SPCC1840.08c (Uncharacterized protein C1840.08c), Schizosaccharomyces pombe [O74481]

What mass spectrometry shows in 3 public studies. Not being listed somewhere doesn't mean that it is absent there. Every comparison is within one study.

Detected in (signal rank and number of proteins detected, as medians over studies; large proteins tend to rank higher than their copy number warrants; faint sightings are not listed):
cultured cells: rank 2100 of 3600 (1 study)

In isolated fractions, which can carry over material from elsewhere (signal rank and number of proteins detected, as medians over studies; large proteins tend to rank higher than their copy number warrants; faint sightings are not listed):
cultured cells, culture medium: rank 120 of 2800 (1 study)

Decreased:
thiamine (3 h, slp1 repression) vs no thiamine (3 h) [fission yeast p41-nmt1:slp1 cells grown in EMM]: 1.7x (n=4)